**Myl12a – Myosin, light chain 12A, regulatory, non-sarcomeric in Mus musculus**

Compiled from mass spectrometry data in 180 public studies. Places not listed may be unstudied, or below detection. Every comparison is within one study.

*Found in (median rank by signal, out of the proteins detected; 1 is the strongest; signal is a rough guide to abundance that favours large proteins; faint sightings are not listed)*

mesangial cells — no. 46 of 3500 (1 study)
cultured microglia — no. 78 of 7000 (1 study)
lung fibroblasts — no. 100 of 7100 (1 study)
blood myeloid cells — no. 110 of 6000 (1 study)
NCU10K cells — no. 86 of 3600 (1 study)
pancreatic cancer cells — no. 140 of 7100 (1 study)
pancreatic epithelial cells — no. 140 of 5400 (1 study)
podocytes — no. 120 of 3500 (1 study)
skin fibroblasts — no. 160 of 5400 (1 study)
reprogrammed hepatocytes — no. 160 of 3800 (1 study)
mast cells — no. 210 of 6600 (1 study)
C2C12 cells — no. 210 of 6100 (2 studies, 31 to 380)
lung endothelial cells — no. 95 of 900 (1 study)
NIH-3T3 cells — no. 210 of 3900 (3 studies, 160 to 420)
skeletal muscle endothelial cells — no. 94 of 810 (1 study)
bEnd.3 cells — no. 250 of 5600 (1 study)
heart endothelial cells — no. 100 of 820 (1 study)
CD4+ T cells — no. 300 of 7100 (7 studies, 110 to 3600)
neural progenitor cells — no. 310 of 6300 (1 study)
full-grown oocytes — no. 250 of 4200 (1 study)
glomerular endothelial cells — no. 260 of 4000 (1 study)
CD8+ T cells — no. 330 of 6200 (6 studies, 150 to 3200)
type II pneumocytes — no. 190 of 1600 (1 study)
bone marrow — no. 360 of 5700 (2 studies, 350 to 360)
iKras PDAC cells — no. 340 of 5100 (1 study)
bone marrow inflammatory monocytes — no. 390 of 6700 (1 study)
AML cells — no. 370 of 5600 (1 study)
mini-oocytes — no. 400 of 6000 (1 study)
bone marrow-derived macrophages (Mus musculus with Mycobacterium avium) — no. 240 of 2100 (1 study)
hepatocellular carcinoma tumor — no. 180 of 1100 (1 study)
TtT/GF cells — no. 250 of 2000 (1 study)
Pfa1 cells — no. 380 of 4100 (1 study)
Ba/F3 cells — no. 460 of 5300 (2 studies, 400 to 510)
Renca cells — no. 190 of 920 (1 study)
LM3 cells — no. 500 of 5800 (1 study)
tail tendon — no. 340 of 2300 (1 study)
adipose tissue — no. 640 of 6500 (1 study)
LLC cells — no. 590 of 5500 (1 study)
back skin — no. 500 of 3600 (1 study)
AML12 cells — no. 550 of 3900 (2 studies, 230 to 860)
spleen — no. 750 of 7200 (4 studies, 120 to 3900)
gonadal white adipocytes — no. 790 of 7600 (1 study)
myeloid-derived suppressor cells — no. 170 of 340 (1 study)
lung — no. 680 of 5000 (7 studies, 82 to 1600)
pulmonary artery smooth muscle cells — no. 460 of 2200 (1 study)
forepaw — no. 570 of 3500 (1 study)
osteoclasts — no. 600 of 3400 (1 study)
preMegE bone marrow progenitors — no. 670 of 4200 (1 study)
primary myoblasts — no. 820 of 6000 (1 study)
seminal vesicle — no. 250 of 560 (1 study)
mIMCD-3 cells — no. 740 of 4700 (1 study)
liver sinusoidal endothelial cells — no. 910 of 6500 (1 study)
Hepa 1-6 cells — no. 780 of 4500 (1 study)
preCFU-E bone marrow progenitors — no. 790 of 4400 (1 study)
cortical astrocytes — no. 430 of 1200 (1 study)
pluripotent stem cells — no. 1100 of 7000 (1 study)
Th2 cells — no. 1200 of 7100 (1 study)
skin — no. 730 of 2600 (2 studies, 140 to 1300)
B16 cells — no. 1100 of 5600 (1 study)
tendon — no. 520 of 1200 (2 studies, 130 to 900)
BV-2 cells — no. 1300 of 7100 (2 studies, 540 to 2100)
T cells — no. 1100 of 5100 (2 studies, 190 to 2100)
muscle — no. 950 of 3500 (1 study)
bone marrow-derived macrophages — no. 1100 of 4800 (6 studies, 210 to 3200)
lung tumor-derived cells — no. 710 of 1800 (1 study)
thoracic aorta — no. 1500 of 7900 (1 study)
alveolar type 2 cells — no. 1000 of 3700 (1 study)
spleen T cells — no. 980 of 3300 (1 study)
aortic arch — no. 760 of 1700 (1 study)
triceps brachii muscle — no. 820 of 2000 (1 study)
ileum — no. 1200 of 3800 (2 studies, 160 to 2200)
Hoxb8-derived macrophages — no. 1400 of 5100 (2 studies, 660 to 2100)
fibroblasts — no. 1600 of 6400 (2 studies, 200 to 2900)
Hoxb8-derived neutrophils — no. 1300 of 3900 (1 study)
B cells — no. 1700 of 6800 (2 studies, 570 to 2900)
MIN6 cells — no. 1900 of 8300 (1 study)
liver endothelial cells — no. 1400 of 4100 (1 study)
testis — no. 2000 of 8300 (2 studies, 1300 to 2700)
quadriceps muscle — no. 1500 of 4700 (2 studies, 1200 to 1800)
colon — no. 1300 of 3400 (5 studies, 130 to 1900)
somites — no. 2000 of 7500 (1 study)
anterior presomitic mesoderm — no. 2000 of 7500 (1 study)
aorta — no. 1000 of 1900 (3 studies, 310 to 2000)
naive CD8+ T cells — no. 1600 of 4700 (2 studies, 450 to 2800)
cytotoxic T cells — no. 1900 of 6600 (5 studies, 330 to 2500)
kidney (Mus musculus with Mouse kidney parvovirus) — no. 1100 of 2100 (1 study)
posterior presomitic mesoderm — no. 2200 of 7400 (1 study)
right ventricle — no. 1500 of 3500 (2 studies, 440 to 2600)
left ventricle — no. 1500 of 3400 (2 studies, 450 to 2600)
stomach — no. 2300 of 7700 (1 study)
sperm — no. 1800 of 4600 (2 studies, 1300 to 2300)
blood basophils — no. 1600 of 3700 (1 study)
gastruloids — no. 2000 of 5000 (1 study)
pancreatic ductal adenocarcinoma xenograft (Homo sapiens with Mus musculus) — no. 1500 of 2800 (1 study)
bone marrow neutrophils — no. 1700 of 3800 (2 studies, 1200 to 2200)
KPK cells — no. 1800 of 3700 (1 study)
kidney medullary cells — no. 1900 of 4200 (1 study)
lung neutrophils — no. 2000 of 4200 (1 study)
head — no. 2400 of 5800 (1 study)
lineage-negative bone marrow cells — no. 2000 of 4000 (1 study)
spleen B cells — no. 2700 of 5900 (2 studies, 2400 to 2900)
preosteoclasts — no. 2700 of 5600 (1 study)
retinal progenitor cells — no. 2500 of 4700 (1 study)
activated B cells — no. 3300 of 7800 (2 studies, 3000 to 3500)
distal colon — no. 3000 of 6000 (1 study)
proximal colon — no. 3100 of 5900 (1 study)
blood progenitor cells — no. 3700 of 8300 (1 study)
KP-1 cells — no. 2500 of 3600 (1 study)
Hoxb8 progenitor cells — no. 2800 of 4800 (1 study)
ML-1 cells — no. 4100 of 7100 (1 study)
lymph node T cells — no. 4100 of 7000 (1 study)
pancreatic islets — no. 4600 of 7200 (2 studies, 3800 to 5500)
IMG microglial cells — no. 5000 of 8100 (1 study)
hepatoma cells — no. 5900 of 8600 (1 study)

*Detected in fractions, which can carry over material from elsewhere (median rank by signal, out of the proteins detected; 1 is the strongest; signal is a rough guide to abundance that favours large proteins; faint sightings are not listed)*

lung, nuclear extract — no. 120 of 7400 (1 study)
iKras PDAC cells, OOPS organic phase — no. 91 of 2800 (1 study)
hepatic stellate cells, membranes — no. 120 of 3900 (1 study)
C2C12 cells, cytoplasm — no. 200 of 6900 (1 study)
9091 pancreatic cancer cells, culture medium — no. 140 of 2700 (1 study)
epiblast stem cells, chromatin — no. 190 of 4000 (1 study)
tail tendon, soluble fraction — no. 260 of 2600 (1 study)
kidney, nuclear extract — no. 480 of 7200 (1 study)
MC3T3-E1 osteoblasts, extracellular vesicles — no. 150 of 650 (1 study)
pancreatic cancer cells, culture medium — no. 320 of 2800 (1 study)
dermal fibroblasts, culture medium — no. 140 of 510 (1 study)
gonadal white adipocytes, culture medium — no. 570 of 6900 (1 study)
reprogrammed hepatocytes, culture medium — no. 330 of 1700 (1 study)
pancreas, soluble fraction — no. 510 of 4000 (1 study)
iKras PDAC cells, RNA-bound proteins (OOPS interface) — no. 450 of 2600 (1 study)
embryonic fibroblasts, membranes — no. 560 of 3700 (1 study)
early differentiated embryonic stem cells, chromatin — no. 670 of 4200 (1 study)
embryonic stem cells, nucleus — no. 770 of 5400 (2 studies, 680 to 860)
8661 pancreatic cancer cells, culture medium — no. 590 of 2600 (1 study)
liver, mitochondria — no. 520 of 2000 (1 study)
C2C12 cells, nucleus — no. 890 of 5800 (1 study)
hepatic stellate cells, cytosol — no. 670 of 3100 (1 study)
E0771 LM2 cells, plasma membrane — no. 700 of 3300 (1 study)
primary myoblasts, cytoplasm — no. 830 of 3800 (1 study)
liver, nuclear extract — no. 1100 of 6500 (1 study)
embryonic stem cells, chromatin — no. 1300 of 5600 (2 studies, 880 to 1800)
brown adipose tissue, mitochondria — no. 1200 of 4300 (1 study)
brain microvessels, microvascular fragments — no. 2000 of 9100 (1 study)

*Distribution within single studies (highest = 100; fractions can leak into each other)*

mesangial cells 100, podocytes 34, glomerular endothelial cells 16
cultured microglia 100, microglia 25, BV-2 cells 11

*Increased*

primary B cells from mouse lymph nodes | activated vs naive | 1.9-fold (n=3)
CD19+ B cells sorted from lymph nodes of adult C57BL/6 mice | LPS and IL-4 (24 h) vs naive | 1.6-fold (n=3)
B cells purified from lymph nodes of adult C57BL/6 mice | anti-CD40 (40 h) vs naive | 1.6-fold (n=3)
B cells purified from lymph nodes of adult C57BL/6 mice | anti-IgM (40 h) vs naive | 1.9-fold (n=3)
B cells purified from lymph nodes of adult C57BL/6 mice | anti-IgM + anti-CD40 (40 h) vs naive | 1.6-fold (n=3)
mouse embryonic stem cells (E14TG2a) differentiated towards epiblast-like cells | 72 h of epiblast-like cell induction vs untreated | 2.2-fold (n=4)
mouse E14Tg2a embryonic stem cells | serum/LIF steady state vs 2iL ground state | 2.3-fold (n=3)
mouse E14Tg2a embryonic stem cells | 2iL to serum/LIF for 7 days vs 2iL | 1.9-fold (n=3)
forepaws of mice | RDEB vs wild type, 3-4 weeks old | 1.8-fold (n=3)
forepaws of mice | RDEB vs wild type, 10 weeks old | 2.2-fold (n=3)
heart tissue of mice | heterozygous Chchd10 mutant knock-in vs wild type | 1.4-fold (n=4)
neutrophils differentiated from mouse Hoxb8 cells for 4 days vs mouse Hoxb8 cell-derived progenitors, before differentiation | day 4 neutrophils vs day 0 progenitors, control cells | 3.8-fold (n=3)
kidney of adult mice | unilateral ureteral obstruction vs sham operation | 3-fold (n=5)
extracted fraction of kidneys from mice | Pkd1nl/nl vs wild type | 2.8-fold (n=4)
kidney of mice with hepatocyte-specific Uox deletion and control mice | liver-specific Uox knockout vs control | 1.6-fold (n=6)
livers of adult female mice after 24 h fasting | hepatocyte Tsc1 knockout with RagA GTP vs wild type | 2-fold (n=4)
distant normal liver tissue of mice with hepatocellular carcinoma | HCC recurrence vs no recurrence | 2.7-fold (n=7)
lung tissue of mice | bleomycin vs saline, in Vcan heterozygous mice | 3.4-fold (n=3)
mouse lung tumor-derived cells expressing Eml4-Alk variant 1 | alectinib vs DMSO | 4.4-fold (n=4)
mouse lung tumor-derived cells expressing Eml4-Alk variant 1 | brigatinib vs DMSO | 5.5-fold (n=4)
mouse lung tumor-derived cells expressing Eml4-Alk variant 1 | lorlatinib vs DMSO | 3.8-fold (n=4)
macrophages differentiated in culture from mouse Hoxb8 progenitors with M-CSF | poly(I:C) (10 µg/ml, 24 h) vs untrained | 1.9-fold (n=4)
cultured primary mouse mast cells | IgE and IL-4 vs untreated | 1.8-fold (n=4)
cultured primary mouse mast cells | IgE and IL-33 vs untreated | 2.1-fold (n=4)
cultured primary mouse mast cells | IL-4 and IL-33 vs untreated | 2.2-fold (n=4)
cultured primary mouse mast cells | IgE, IL-4 and IL-33 vs untreated | 2-fold (n=4)
pancreatic islets of female mice | beta-cell Vps41 knockout vs floxed control | 1.7-fold (n=3)

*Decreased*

secreted proteins in concentrated culture supernatant of mouse 9091 pancreatic cancer cells | trametinib plus nintedanib (3 days) vs untreated | 2-fold (n=3)
secreted proteins in concentrated culture supernatant of mouse 9091 pancreatic cancer cells | trametinib plus nintedanib (7 days) vs untreated | 1.6-fold (n=3)
tibial bone marrow of adult male C57BL/6JCrl mice | adenine-induced chronic kidney disease vs control diet, both vehicle-treated | 1.6-fold (n=5)
primary CD4+ T cells from mice transduced with an empty vector | CD3/CD28 activation for 48 h vs non-stimulated, empty vector | 1.6-fold (n=4)
CD8+ T cells from wild-type mice | CD3/CD28 stimulation for 48 h vs not stimulated, Foxk1 knockout | 4-fold (n=4)
astrocytes cultured from postnatal cerebral cortex of C57BL/6J mice | EGF + bFGF vs bFGF alone (10-day culture) | 1.9-fold (n=4)
primary hepatocytes isolated from mouse liver, cultured | Lrrc58 siRNA B vs scramble siRNA | 1.5-fold (n=5)
oocyte-like cells (mini-oocytes) induced in culture from mouse embryonic stem cells vs fully grown oocytes collected from ovaries of mice | 4F mini-oocytes (day 21) vs in vivo fully grown oocytes | 1.9-fold (n=3)
neocortex lysate of CD-1 mice | E15.5 vs E14 | 1.9-fold (n=3)

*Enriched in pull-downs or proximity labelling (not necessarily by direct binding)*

anti-GFP pull-downs from mouse CAD cells | GFP-Eps8 pull-down vs GFP alone, both untreated | 59-fold (n=5)
anti-GFP pull-downs from mouse CAD cells | GFP-Eps8 pull-down vs GFP alone, both treated with 50 µM CK-666 for 1 h | 35-fold (n=5)
GFP-trap pull-downs from mouse CAD cells | GFP-Eps8-deltaCAP pull-down vs GFP alone, both DMSO | 65-fold (n=4)
anti-HDAC6 pull-downs from mouse fibroblast cells | HDAC6 pull-down in wild-type vs HDAC6 knockout cells, both treated with cytochalasin D | 26-fold (n=3)
anti-HDAC6 pull-downs from mouse fibroblast cells | HDAC6 pull-down in wild-type vs HDAC6 knockout cells, both treated with MG132 | 7.2-fold (n=3)
anti-HDAC6 pull-downs from mouse fibroblast cells | HDAC6 pull-down in wild-type vs HDAC6 knockout cells, both unstressed | 3.5-fold (n=3)
streptavidin pull-downs from mouse N2a cells stably expressing myc-APEX2-CCNF | APEX2-CCNF biotinylation with biotin-phenol vs without biotin-phenol | 12-fold (n=3)

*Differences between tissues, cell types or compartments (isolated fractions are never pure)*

FACS-sorted cells from mouse embryonic stem cell-derived gastruloids | BFP-positive vs reporter-negative cells | 2-fold lower (n=3)
Mus musculus nuclear extract | kidney vs liver, ZT4 | 2.6-fold higher (n=3)
Mus musculus nuclear extract | kidney vs liver, ZT7 | 1.9-fold higher (n=3)
hepatocytes sorted by CD73 and E-cadherin from mouse liver | lobule layer 8 vs lobule layer 1 | 1.6-fold higher (n=5)
Mus musculus nuclear extract | lung vs liver, ZT7 | 6.5-fold higher (n=3)
Mus musculus nuclear extract | lung vs liver, ZT10 | 8.9-fold higher (n=3)
Mus musculus | mesangial cells vs endothelial cells | 6.4-fold higher (n=5)
Mus musculus | podocytes vs endothelial cells | 2.1-fold higher (n=5)